**Sus scrofa NOB1 (RNA-binding protein NOB1)**

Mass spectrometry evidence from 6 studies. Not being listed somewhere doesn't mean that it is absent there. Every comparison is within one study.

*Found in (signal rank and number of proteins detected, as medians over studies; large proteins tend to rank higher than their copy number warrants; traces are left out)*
• stomach fundus; rank 660 of 2400 (1 study)
• pancreatic ductal organoids; rank 1700 of 8300 (1 study)
• pancreas; rank 2800 of 6500 (2 studies, 2200 to 3400)
• granulosa cells; rank 3000 of 4300 (1 study)
• anterior pituitary cells; rank 3800 of 6400 (1 study)